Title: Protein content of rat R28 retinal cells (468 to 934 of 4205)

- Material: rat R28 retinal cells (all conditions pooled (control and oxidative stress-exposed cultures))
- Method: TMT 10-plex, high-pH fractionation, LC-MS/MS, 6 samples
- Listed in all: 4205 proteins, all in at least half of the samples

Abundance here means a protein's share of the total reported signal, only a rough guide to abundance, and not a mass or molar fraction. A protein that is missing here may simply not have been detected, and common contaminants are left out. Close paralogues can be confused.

rank,gene,description,abundance (%)
468,Anp32a,"Acidic (Leucine-rich) nuclear phosphoprotein 32 family, member A",0.051
469,Grpel1,GrpE protein homolog,0.051
470,Acadm,"Medium-chain specific acyl-CoA dehydrogenase, mitochondrial",0.051
471,Ergic1,Endoplasmic reticulum-Golgi intermediate compartment protein,0.051
472,Prxl2a,Peroxiredoxin-like 2A,0.051
473,Pon2,Paraoxonase,0.051
474,Rbm39,RNA binding motif protein 39,0.051
475,Psmc6,"Proteasome 26S subunit, ATPase 6",0.051
476,Aldh9a1,4-trimethylaminobutyraldehyde dehydrogenase,0.051
477,Eif5a2,Eukaryotic translation initiation factor 5A,0.051
478,Eci2,Enoyl-CoA delta isomerase 2,0.051
479,Ppig,Peptidyl-prolyl cis-trans isomerase G,0.051
480,LOC691716,40S ribosomal protein S15a,0.051
481,Nudt21,Cleavage and polyadenylation specificity factor subunit 5,0.051
482,Supt6h,Transcription elongation factor spt6,0.051
483,Ywhaz,14-3-3 protein zeta/delta,0.05
484,Ctr9,"CTR9 homolog, Paf1/RNA polymerase II complex component",0.05
485,Gatd3a,Glutamine amidotransferase class 1 domain-containing 3A,0.05
486,Ptk7,Protein tyrosine kinase 7,0.05
487,M6pr,Cation-dependent mannose-6-phosphate receptor,0.05
488,Rbbp4,"RB-binding protein 4, chromatin-remodeling factor",0.05
489,Ctcf,Transcriptional repressor CTCF,0.05
490,Vcl,Vinculin,0.05
491,Fkbp2,peptidylprolyl isomerase,0.05
492,Rps16,Rps16 protein,0.05
493,Sae1,SUMO-activating enzyme subunit 1,0.05
494,Upf1,"UPF1, RNA helicase and ATPase",0.05
495,Atp13a1,Endoplasmic reticulum transmembrane helix translocase,0.049
496,Sdha,"Succinate dehydrogenase [ubiquinone] flavoprotein subunit, mitochondrial",0.049
497,Naca,Naca protein,0.049
498,Dctn1,Dynactin subunit 1,0.049
499,RGD1562420,Ribosomal protein L19,0.049
500,Ndufv1,"NADH dehydrogenase [ubiquinone] flavoprotein 1, mitochondrial",0.049
501,Sacm1l,Phosphatidylinositol-3-phosphatase SAC1,0.049
502,Taldo1,Transaldolase,0.049
503,Exosc10,Exosome complex component 10,0.049
504,Dnajc10,DnaJ homolog subfamily C member 10,0.048
505,Akap5,A-kinase anchor protein 5,0.048
506,Epb41l2,Erythrocyte membrane protein band 4.1-like 2,0.048
507,Actn1,Alpha-actinin-1,0.048
508,Scpep1,Carboxypeptidase,0.048
509,Wdr5,WD repeat-containing protein 5,0.048
510,J7JVB9,Mx2,0.048
511,Atp5po,"ATP synthase subunit O, mitochondrial",0.048
512,Caprin1,Caprin-1,0.048
513,Actl6a,Actin-like 6A,0.048
514,Son,SON DNA and RNA-binding protein,0.048
515,Trip12,E3 ubiquitin-protein ligase,0.048
516,Rrp12,Ribosomal RNA-processing 12,0.048
517,Cbx5,Cbx5 protein,0.048
518,RGD1565566,60S ribosomal protein L18a,0.048
519,Anxa4,Annexin,0.048
520,Dpp7,Dipeptidyl peptidase 2,0.047
521,Vars1,Valine--tRNA ligase,0.047
522,Rhoa,Transforming protein RhoA,0.047
523,Acad9,"Complex I assembly factor ACAD9, mitochondrial",0.047
524,Hsd17b12,Very-long-chain 3-oxoacyl-CoA reductase,0.047
525,Tmx1,Thioredoxin domain containing 1,0.047
526,Rsl1d1,Ribosomal L1 domain containing 1,0.047
527,Cux1,Homeobox protein cut-like,0.047
528,Tomm40,Mitochondrial import receptor subunit TOM40 homolog,0.047
529,Creld2,protein disulfide-isomerase,0.047
530,Lyar,Cell growth-regulating nucleolar protein,0.047
531,Ezr,Ezrin,0.047
532,Ndufs3,"NADH dehydrogenase [ubiquinone] iron-sulfur protein 3, mitochondrial",0.047
533,Prkra,Interferon-inducible double-stranded RNA-dependent protein kinase activator A,0.047
534,Nbas,NBAS subunit of NRZ tethering complex,0.047
535,Acsf2,"Medium-chain acyl-CoA ligase ACSF2, mitochondrial",0.047
536,Pa2g4,Proliferation-associated protein 2G4,0.047
537,Tmed4,Tmed4 protein,0.047
538,Nudc,Nuclear migration protein nudC,0.046
539,Idh3b,Isocitrate dehydrogenase,0.046
540,Rab10,"RAB10, member RAS oncogene family",0.046
541,Dnajc9,"DnaJ (Hsp40) homolog, subfamily C, member 9 (Predicted)",0.046
542,Lig3,DNA ligase,0.046
543,Ewsr1,EWS RNA-binding protein 1,0.046
544,Puf60,Poly(U)-binding-splicing factor PUF60,0.046
545,Hsd17b4,Hsd17b4 protein,0.046
546,Rac2,Ras-related C3 botulinum toxin substrate 1,0.046
547,Hnrnpul1,Heterogeneous nuclear ribonucleoprotein U-like 1,0.045
548,Spcs2,Signal peptidase complex subunit 2,0.045
549,Tm9sf3,Transmembrane 9 superfamily member,0.045
550,Mrps35,Mitochondrial ribosomal protein S35,0.045
551,Naa15,"N(alpha)-acetyltransferase 15, NatA auxiliary subunit",0.045
552,Maoa,Amine oxidase,0.045
553,Mtdh,"Metadherin, isoform CRA_a",0.045
554,Usp5,Ubiquitin carboxyl-terminal hydrolase,0.045
555,Mthfd1l,formate--tetrahydrofolate ligase,0.045
556,Cdc42,Cell division control protein 42 homolog,0.045
557,Polr2b,DNA-directed RNA polymerase subunit beta,0.044
558,Scarb2,Lysosome membrane protein 2,0.044
559,Rfc1,Replication factor C subunit 1,0.044
560,Rps8,40S ribosomal protein S8,0.044
561,Crnkl1,Crooked neck-like protein 1,0.044
562,Add1,Alpha-adducin,0.044
563,Plod2,procollagen-lysine 5-dioxygenase,0.044
564,Chtop,Chromatin target of PRMT1-like 1,0.044
565,Tpp2,Tripeptidyl-peptidase 2,0.044
566,Prdx4,Peroxiredoxin-4,0.044
567,Nasp,Nuclear autoantigenic sperm protein,0.044
568,Flot1,Flotillin,0.044
569,Sel1l,Protein sel-1 homolog 1,0.044
570,Gars1,Glycine--tRNA ligase,0.044
571,Eif3l,Eukaryotic translation initiation factor 3 subunit L,0.044
572,LOC100912917,phosphoribosylformylglycinamidine synthase,0.044
573,Srsf4,Serine and arginine-rich-splicing factor 4,0.044
574,Icam1,Intercellular adhesion molecule 1,0.044
575,Sardh,"Sarcosine dehydrogenase, mitochondrial",0.044
576,Thoc2,THO complex subunit 2,0.043
577,Cdc73,Parafibromin,0.043
578,Rpl9,60S ribosomal protein L9,0.043
579,Nusap1,Nucleolar and spindle-associated protein 1,0.043
580,Comt,Catechol O-methyltransferase,0.043
581,Chchd3,Coiled-coil-helix-coiled-coil-helix domain-containing 3,0.043
582,Eif2s2,Eukaryotic translation initiation factor 2 subunit beta,0.043
583,LOC100362479,Ribosomal protein L15,0.043
584,Set,Set protein,0.043
585,Rbm15,"RCG28930, isoform CRA_b",0.043
586,Ppp1r10,Serine/threonine-protein phosphatase 1 regulatory subunit 10,0.043
587,Dnm1l,Dynamin-1-like protein,0.043
588,Srpr,Signal recognition particle receptor (docking protein),0.043
589,Rps15-ps2,40S ribosomal protein S15,0.043
590,Adpgk,ADP-dependent glucokinase,0.043
591,Anp32b,Acidic leucine-rich nuclear phosphoprotein 32 family member B,0.043
592,Sgpl1,Sphingosine-1-phosphate lyase 1,0.042
593,Ylpm1,YLP motif-containing protein 1,0.042
594,Scamp3,Secretory carrier-associated membrane protein,0.042
595,Pdhb,Pyruvate dehydrogenase E1 component subunit beta,0.042
596,Psmd8,26S proteasome non-ATPase regulatory subunit 8,0.042
597,Lap3,Cytosol aminopeptidase,0.042
598,Ruvbl1,RuvB-like helicase,0.042
599,Prkaca,cAMP-dependent protein kinase,0.042
600,Vti1a,Vesicle transport through interaction with t-SNAREs homolog 1A,0.042
601,Ubr4,E3 ubiquitin-protein ligase UBR4,0.042
602,Cpsf7,Cleavage and polyadenylation-specificity factor subunit 7,0.042
603,Snw1,SNW domain-containing protein 1,0.041
604,Brd4,Bromodomain-containing 4,0.041
605,Abce1,ATP-binding cassette subfamily E member 1,0.041
606,Map1b,Microtubule-associated protein 1B,0.041
607,Prrc2c,Proline-rich coiled-coil 2C,0.041
608,LOC688684,Similar to 60S ribosomal protein L32,0.041
609,Dhrs7,Dehydrogenase/reductase 7,0.041
610,Hmox2,heme oxygenase (biliverdin-producing),0.041
611,Tapbp,TAP binding protein,0.041
612,Adar,"Adenosine deaminase, RNA-specific, isoform CRA_b",0.041
613,Smu1,WD40 repeat-containing protein SMU1,0.041
614,Capzb,F-actin-capping protein subunit beta,0.041
615,LOC686074,60S ribosomal protein L35,0.041
616,Actr2,Actin-related protein 2,0.041
617,Sccpdh,Saccharopine dehydrogenase-like oxidoreductase,0.041
618,Gls,glutaminase,0.041
619,Usp7,Ubiquitin carboxyl-terminal hydrolase 7,0.041
620,Ap2a1,AP-2 complex subunit alpha,0.041
621,Ugt1a1,UDP-glucuronosyltransferase,0.041
622,Psap,Prosaposin,0.041
623,Ugdh,UDP-glucose 6-dehydrogenase,0.04
624,Gpi,Glucose-6-phosphate isomerase,0.04
625,Bod1l1,Biorientation of chromosomes in cell division 1-like 1,0.04
626,Brd2,Bromodomain-containing protein 2,0.04
627,Tjp1,Tight junction protein ZO-1,0.04
628,LOC100911295,High-mobility group nucleosome binding domain 1,0.04
629,Fxr1,"RCG41429, isoform CRA_d",0.04
630,LOC100359563,40S ribosomal protein S20,0.04
631,Ndufs1,"NADH-ubiquinone oxidoreductase 75 kDa subunit, mitochondrial",0.04
632,Maob,Amine oxidase,0.04
633,Reep5,Receptor expression-enhancing protein,0.04
634,LOC100910575,Serine-threonine kinase receptor-associated protein,0.04
635,Eif4a3,RNA helicase,0.04
636,Sec11a,Signal peptidase complex catalytic subunit SEC11,0.04
637,Slc25a24,Solute carrier family 25 member 24,0.04
638,Cd47,Leukocyte surface antigen CD47,0.04
639,Ergic3,Endoplasmic reticulum-Golgi intermediate compartment protein,0.04
640,Zc3h18,Zinc finger CCCH domain-containing protein 18,0.04
641,Ctsd,Cathepsin D,0.04
642,Mia3,MIA SH3 domain ER export factor 3,0.04
643,Rpl36a,"Large subunit ribosomal protein L36a, isoform CRA_a",0.04
644,Afg3l2,AFG3-like matrix AAA peptidase subunit 2,0.04
645,Hdac2,Histone deacetylase 2,0.04
646,Ranbp1,RAN-binding protein 1,0.039
647,Os9,Protein OS-9,0.039
648,Rae1,Rae1 protein homolog,0.039
649,Tor1aip1,Torsin-1A-interacting protein 1,0.039
650,Nln,"Neurolysin (Metallopeptidase M3 family), isoform CRA_a",0.039
651,Nup153,Nuclear pore complex protein Nup153,0.039
652,Golgb1,Rat GCP360,0.039
653,Hnrnph1,Heterogeneous nuclear ribonucleoprotein H,0.038
654,Arid1a,AT-rich interaction domain 1A,0.038
655,Pgrmc1,Membrane-associated progesterone receptor component 1,0.038
656,Tra2b,Transformer-2 protein homolog beta,0.038
657,LOC100362453,Serine/threonine-protein phosphatase,0.038
658,Api5,Api5 protein,0.038
659,Tars1,threonine--tRNA ligase,0.038
660,Kif20b,Kinesin family member 20B,0.038
661,Nop14,NOP14 nucleolar protein,0.038
662,Nup205,Nucleoporin 205,0.038
663,Thumpd1,THUMP domain-containing 1,0.038
664,Anxa11,Annexin,0.038
665,Alyref,Aly/REF export factor,0.037
666,Cand1,Cullin-associated NEDD8-dissociated protein 1,0.037
667,Mfge8,Lactadherin,0.037
668,Chid1,Chitinase domain-containing protein 1,0.037
669,Srsf3,"RCG61099, isoform CRA_b",0.037
670,Aldh18a1,Delta-1-pyrroline-5-carboxylate synthase,0.037
671,Lrp1,Prolow-density lipoprotein receptor-related protein 1,0.037
672,Rcc1,LOC682908 protein,0.037
673,RGD1563861,Similar to ribosomal protein L10,0.037
674,LOC102555086,Cartilage associated protein-like 1,0.037
675,Sf3a2,Splicing factor 3A subunit 2,0.037
676,Gaa,"Glucosidase, alpha, acid, isoform CRA_a",0.037
677,Med1,Mediator of RNA polymerase II transcription subunit 1,0.037
678,Pycr3,pyrroline-5-carboxylate reductase,0.036
679,Top2b,DNA topoisomerase 2,0.036
680,Sympk,Symplekin scaffold protein,0.036
681,Snrpd2,Small nuclear ribonucleoprotein Sm D2,0.036
682,Zc3h11a,Uncharacterized protein,0.036
683,Igtp,Ac2-233,0.036
684,Tmed7,Transmembrane emp24 domain-containing protein 7,0.036
685,Ndufb5,"NADH dehydrogenase [ubiquinone] 1 beta subcomplex subunit 5, mitochondrial",0.036
686,Fkbp3,peptidylprolyl isomerase,0.036
687,Itpr3,"Inositol 1,4,5-trisphosphate receptor",0.036
688,Rpl12,60S ribosomal protein L12,0.036
689,Epb4.1,Protein 4.1,0.036
690,Lima1,LIM domain and actin-binding protein 1,0.036
691,Cnpy2,Canopy 2 homolog (Zebrafish),0.036
692,Rcn2,Reticulocalbin-2,0.036
693,Syne2,Nesprin 2 long isoform,0.036
694,Aqr,RNA helicase aquarius,0.035
695,Srp14,Signal recognition particle 14 kDa protein,0.035
696,Dhrs7b,Dehydrogenase/reductase SDR family member 7B,0.035
697,Ptcd3,Pentatricopeptide repeat domain 3,0.035
698,Gpc4,Glypican 4,0.035
699,Rps9,40S ribosomal protein S9,0.035
700,Mapk1,Mitogen-activated protein kinase,0.035
701,Mrps30,Mitochondrial ribosomal protein S30,0.035
702,Pcca,"Propionyl-CoA carboxylase alpha chain, mitochondrial",0.035
703,Rbbp6,"RB-binding protein 6, ubiquitin ligase",0.035
704,Nme1,Nucleoside diphosphate kinase,0.035
705,Csnk2a1,Casein kinase II subunit alpha,0.035
706,Eif5b-ps1,Eukaryotic translation initiation factor 5B,0.035
707,Gba,Glucosylceramidase,0.035
708,Cdk12,Cyclin-dependent kinase 12,0.035
709,Xrn2,5-3 exoribonuclease,0.035
710,Acp2,"Acid phosphatase 2, lysosomal",0.035
711,Anxa3,Annexin,0.035
712,Dlst,"Dihydrolipoyllysine-residue succinyltransferase component of 2-oxoglutarate dehydrogenase complex, mitochondrial",0.035
713,LOC100911034,"Cysteine desulfurase, mitochondrial",0.035
714,Rab6a,Ras-related protein Rab-6A,0.035
715,Med12,Mediator complex subunit 12,0.035
716,P4ha2,procollagen-proline 4-dioxygenase,0.035
717,Minpp1,Multiple inositol polyphosphate phosphatase 1,0.035
718,Usp39,"Ubiquitin specific protease 39 (Predicted), isoform CRA_b",0.035
719,Ahcyl1,S-adenosylhomocysteine hydrolase-like protein 1,0.034
720,Atp6v0a1,V-type proton ATPase subunit a,0.034
721,Myl12b,Myosin light chain 12A,0.034
722,Pck2,phosphoenolpyruvate carboxykinase (GTP),0.034
723,Adam10,Disintegrin and metalloproteinase domain-containing protein 10,0.034
724,Sf1,Splicing factor 1,0.034
725,Cnot1,"CCR4-NOT transcription complex, subunit 1",0.034
726,Umps,Uridine 5-monophosphate synthase,0.034
727,Hsd17b10,Hydroxyacyl-Coenzyme A dehydrogenase type II,0.034
728,Psmc5,26S proteasome regulatory subunit 8,0.034
729,Tmed9,Transmembrane emp24 domain-containing protein 9,0.034
730,Q31266,MHC class I RT1.Aw3 protein,0.034
731,Timm50,Mitochondrial import inner membrane translocase subunit TIM50,0.034
732,Ints1,Integrator complex subunit 1,0.034
733,Nit2,Omega-amidase NIT2,0.034
734,Gstk1,Glutathione S-transferase kappa,0.034
735,Cul4b,Cullin 4B,0.034
736,Atp2b1,Calcium-transporting ATPase,0.034
737,Psmc2,26S proteasome regulatory subunit 7,0.034
738,Pc,Pyruvate carboxylase,0.034
739,Fkbp4,peptidylprolyl isomerase,0.033
740,Psma3,Proteasome subunit alpha type,0.033
741,Atic,Bifunctional purine biosynthesis protein ATIC,0.033
742,Hexa,Beta-hexosaminidase,0.033
743,Rap1b,Ras-related protein Rap-1b,0.033
744,Hcfc1,Host cell factor 1,0.033
745,Apool,MICOS complex subunit,0.033
746,Ddx39b,RNA helicase,0.033
747,Asph,Aspartate-beta-hydroxylase,0.033
748,Tgoln2,Trans-golgi network protein 2,0.033
749,Mogs,Mannosyl-oligosaccharide glucosidase,0.033
750,Faf2,FAS-associated factor 2,0.033
751,Mrpl13,Mitochondrial ribosomal protein L13,0.033
752,Cxadr,Coxsackievirus and adenovirus receptor homolog,0.033
753,Cnbp,CCHC-type zinc finger nucleic acid-binding protein,0.033
754,Mrpl3,"39S ribosomal protein L3, mitochondrial",0.033
755,Ncbp2,Nuclear cap-binding protein subunit 2,0.033
756,Mrps31,"28S ribosomal protein S31, mitochondrial",0.033
757,Slc38a10,Putative sodium-coupled neutral amino acid transporter 10,0.033
758,Gspt1,G1 to S phase transition 1,0.033
759,Ash2l,ASH2-like histone lysine methyltransferase complex subunit,0.033
760,Etfa,Electron transfer flavoprotein subunit alpha,0.033
761,Cpt2,"Carnitine O-palmitoyltransferase 2, mitochondrial",0.033
762,LOC100364909,40S ribosomal protein S17,0.033
763,Abcf1,ATP-binding cassette sub-family F member 1,0.033
764,Rprd1b,Regulation of nuclear pre-mRNA domain-containing protein,0.032
765,Epb41l3,Erythrocyte protein band 4.1-like 3,0.032
766,Phgdh,D-3-phosphoglycerate dehydrogenase,0.032
767,Wdr43,WD repeat-containing protein 43,0.032
768,Dpm1,Dolichol-phosphate mannosyltransferase subunit 1,0.032
769,Atl3,Atlastin-3,0.032
770,Ints9,Integrator complex subunit 9,0.032
771,LOC679794,"Cytochrome c, somatic",0.032
772,Nt5dc2,5-nucleotidase domain-containing protein 2,0.032
773,Fam162a,Protein FAM162A,0.032
774,Ddx56,RNA helicase,0.032
775,Cops4,COP9 signalosome complex subunit 4,0.032
776,Rpl22,60S ribosomal protein L22,0.032
777,Eif3b,Eukaryotic translation initiation factor 3 subunit B,0.032
778,Dnajc19,DnaJ heat shock protein family (Hsp40) member C19,0.032
779,Strbp,Spermatid perinuclear RNA-binding protein,0.032
780,Ctnnbl1,Beta-catenin-like protein 1,0.032
781,Copg1,Coatomer subunit gamma,0.032
782,Yme1l1,ATP-dependent zinc metalloprotease YME1L1,0.032
783,Nup107,Nuclear pore complex protein,0.032
784,Mphosph10,U3 small nucleolar ribonucleoprotein protein MPP10,0.032
785,Tead1,TEF-1 zeta,0.032
786,Prmt1,Protein arginine N-methyltransferase 1,0.032
787,Dbt,Dihydrolipoamide acetyltransferase component of pyruvate dehydrogenase complex,0.032
788,Arpc1b,Actin-related protein 2/3 complex subunit 1B,0.032
789,Cd44,CD44 antigen,0.031
790,Rras2,RAS-related 2,0.031
791,Sub1,Activated RNA polymerase II transcriptional coactivator p15,0.031
792,Rcc2,Regulator of chromosome condensation 2,0.031
793,Smndc1,Survival of motor neuron-related-splicing factor 30,0.031
794,Polr1b,DNA-directed RNA polymerase subunit beta,0.031
795,Mcm2,DNA replication licensing factor MCM2,0.031
796,Dpysl2,Dihydropyrimidinase-related protein 2,0.031
797,Mdh1,Malate dehydrogenase,0.031
798,Anxa5,Annexin,0.031
799,Psmd11,26S proteasome non-ATPase regulatory subunit 11,0.031
800,Picalm,Phosphatidylinositol-binding clathrin assembly protein,0.031
801,Akap8,A kinase (PRKA) anchor protein 8,0.031
802,Galnt7,Polypeptide N-acetylgalactosaminyltransferase,0.031
803,Fam120a,Family with sequence similarity 120A,0.031
804,Stt3b,dolichyl-diphosphooligosaccharide--protein glycotransferase,0.031
805,Ccdc6,Coiled-coil domain-containing 6,0.031
806,Slc25a12,"Electrogenic aspartate/glutamate antiporter SLC25A12, mitochondrial",0.031
807,LOC100360604,60S ribosomal protein L21,0.031
808,Zmpste24,CAAX prenyl protease,0.031
809,U2af2,Splicing factor U2AF subunit,0.031
810,Bub3,BUB3 mitotic checkpoint protein,0.031
811,Cpsf2,Cleavage and polyadenylation specificity factor subunit 2,0.031
812,Gla,Alpha-galactosidase,0.031
813,LOC687994,Nuclear FMR1-interacting protein 2,0.031
814,ENSRNOG00000066566,"Phosphoglycerate mutase (2,3-diphosphoglycerate-dependent)",0.03
815,Qars1,glutamine--tRNA ligase,0.03
816,Prep,Prolyl endopeptidase,0.03
817,Txndc12,Thioredoxin domain-containing protein 12,0.03
818,Ppif,Peptidyl-prolyl cis-trans isomerase,0.03
819,Wbp11,WW domain-binding protein 11,0.03
820,Txlna,Taxilin alpha,0.03
821,Ppfibp1,PPFIA-binding protein 1,0.03
822,RGD1564698,40S ribosomal protein S10,0.03
823,Nans,N-acetylneuraminate synthase,0.03
824,Eif3h,Eukaryotic translation initiation factor 3 subunit H,0.03
825,Ndufaf1,"Complex I intermediate-associated protein 30, mitochondrial",0.03
826,Hspa13,Heat shock 70 kDa protein 13,0.03
827,Trim25,Tripartite motif-containing 25,0.03
828,Psmc3,26S proteasome regulatory subunit 6A,0.03
829,Zmynd8,Spikar,0.03
830,Pcbp2,Pcbp2 protein,0.03
831,Lman1,"Lectin, mannose-binding, 1, isoform CRA_a",0.03
832,Srsf5,Serine/arginine-rich-splicing factor 5,0.03
833,Gart,Trifunctional purine biosynthetic protein adenosine-3,0.03
834,Dnajc11,DnaJ heat shock protein family (Hsp40) member C11,0.03
835,Atp1b1,Sodium/potassium-transporting ATPase subunit beta,0.03
836,Ints4,Integrator complex subunit 4,0.029
837,Mrps9,Mrps9 protein,0.029
838,Srp72,Signal recognition particle subunit SRP72,0.029
839,Rbm27,RNA-binding motif protein 27,0.029
840,Lss,Terpene cyclase/mutase family member,0.029
841,Camk2d,calcium/calmodulin-dependent protein kinase,0.029
842,Me2,Malic enzyme,0.029
843,Nucb1,Nucleobindin-1,0.029
844,Eif3f,Eukaryotic translation initiation factor 3 subunit F,0.029
845,Pelp1,"Proline-, glutamic acid- and leucine-rich protein 1",0.029
846,Lars,leucine--tRNA ligase,0.029
847,Klc1,Kinesin light chain,0.029
848,Cad,CAD protein,0.029
849,Cpd,Carboxypeptidase D,0.029
850,Emc1,ER membrane protein complex subunit 1,0.029
851,Sin3a,SIN3 transcription regulator family member A,0.029
852,LOC100359876,Bifunctional phosphoribosylaminoimidazole carboxylase/phosphoribosylaminoimidazole succinocarboxamide synthetase,0.029
853,Slk,non-specific serine/threonine protein kinase,0.029
854,Poglut1,Ktelc1 protein,0.029
855,Ints6,Integrator complex subunit 6,0.029
856,Bckdha,2-oxoisovalerate dehydrogenase subunit alpha,0.029
857,Ppan,Peter pan homolog,0.029
858,Rala,small monomeric GTPase,0.029
859,Nptn,Neuroplastin,0.029
860,Gpx7,Glutathione peroxidase,0.029
861,Cacybp,Calcyclin-binding protein,0.029
862,Lemd3,LEM domain-containing 3,0.029
863,Ncapd2,Condensin complex subunit 1,0.028
864,Tpx2,"TPX2, microtubule nucleation factor",0.028
865,Asun,Integrator complex subunit 13,0.028
866,Cpsf6,Cleavage and polyadenylation specificity factor subunit 6,0.028
867,Smc6,Structural maintenance of chromosomes 6,0.028
868,Myo1b,Unconventional myosin-Ib,0.028
869,Prpf4b,Serine/threonine-protein kinase PRP4 homolog,0.028
870,Aldh6a1,"Aldehyde dehydrogenase family 6, subfamily A1, isoform CRA_b",0.028
871,Nup155,Nuclear pore complex protein Nup155,0.028
872,Dmap1,DNA methyltransferase 1-associated protein 1,0.028
873,Psmd13,26S proteasome non-ATPase regulatory subunit 13,0.028
874,Rtf1,"Rtf1, Paf1/RNA polymerase II complex component, homolog (S. cerevisiae)",0.028
875,Ina,Alpha-internexin,0.028
876,Man1a1,"alpha-1,2-Mannosidase",0.028
877,Dhx30,ATP-dependent RNA helicase DHX30,0.028
878,Mrpl21,Mitochondrial ribosomal protein L21,0.028
879,Nucb2,"Nucleobindin 2, isoform CRA_b",0.028
880,Rab5b,"RAB5B, member RAS oncogene family",0.028
881,Impdh2,Inosine-5-monophosphate dehydrogenase,0.028
882,Smarcc1,"SWI/SNF related, matrix associated, actin dependent regulator of chromatin, subfamily c, member 1 (Predicted), isoform CRA_b",0.028
883,Mccc1,"Methylcrotonoyl-CoA carboxylase subunit alpha, mitochondrial",0.028
884,Fdps,RUN and SH3 domain-containing 1,0.027
885,Cse1l,Exportin-2,0.027
886,Msh2,DNA mismatch repair protein,0.027
887,Smc5,Structural maintenance of chromosomes protein 5,0.027
888,Mrpl1,Mitochondrial ribosomal protein L1,0.027
889,Gfpt1,glutamine--fructose-6-phosphate transaminase (isomerizing),0.027
890,Eif4b,Eukaryotic translation initiation factor 4B,0.027
891,Ap2m1,AP-2 complex subunit mu,0.027
892,Hspa1b,Heat shock 70 kDa protein 1B,0.027
893,Hnrnpll,Heterogeneous nuclear ribonucleoprotein L-like,0.027
894,Atp5mf,"ATP synthase subunit f, mitochondrial",0.027
895,Cherp,Calcium homeostasis endoplasmic reticulum protein,0.027
896,Cpne3,Copine 3,0.027
897,LOC100360260,Chromobox 3,0.027
898,Xpo1,Exportin-1,0.027
899,Psma7,Proteasome subunit alpha type,0.027
900,Mrp63,Mitochondrial ribosomal protein 63,0.027
901,Kif11,Kinesin family member 11,0.027
902,Stmn1,Stathmin,0.027
903,Edc4,Enhancer of mRNA-decapping protein 4,0.027
904,Trnt1,tRNA nucleotidyl transferase 1,0.027
905,Scp2,Sterol carrier protein 2,0.026
906,Gnb2,Guanine nucleotide-binding protein G(I)/G(S)/G(T) subunit beta-2,0.026
907,Emc2,ER membrane protein complex subunit 2,0.026
908,Ociad1,OCIA domain-containing protein 1,0.026
909,LOC100911483,NADH dehydrogenase [ubiquinone] 1 alpha subcomplex subunit 13,0.026
910,LOC100363782,"RAB1B, member RAS oncogene family",0.026
911,LOC679823,60S ribosomal protein L37a,0.026
912,Mta2,"Metastasis-associated 1 family, member 2",0.026
913,Ddx1,DEAD box protein 1,0.026
914,Esyt2,Extended synaptotagmin 2,0.026
915,Taf15,TATA-box-binding protein-associated factor 15,0.026
916,G3bp1,G3BP stress granule assembly factor 1,0.026
917,Grsf1,G-rich RNA sequence-binding factor 1,0.026
918,Hk1,hexokinase,0.026
919,Colgalt1,Collagen beta(1-O)galactosyltransferase 1,0.026
920,Psmb7,Proteasome subunit beta,0.026
921,Prpf38b,Pre-mRNA-splicing factor 38B,0.026
922,Rab8a,small monomeric GTPase,0.026
923,Bcl2l13,Bcl2-like 13,0.026
924,Cav1,Caveolin,0.026
925,Gstm3,Glutathione S-transferase Mu 7,0.026
926,Psma4,Proteasome subunit alpha type,0.026
927,Rexo4,RNA exonuclease 4,0.026
928,Bzw1,eIF5-mimic protein 2,0.026
929,Nup88,Nuclear pore complex protein Nup88,0.026
930,Mrpl28,"39S ribosomal protein L28, mitochondrial",0.026
931,Fuca1,Alpha-L-fucosidase,0.026
932,Lamp1,Lysosome-associated membrane glycoprotein 1,0.026
933,Hsph1,Heat shock protein 105 kDa,0.026
934,LOC100361060,60S ribosomal protein L36,0.026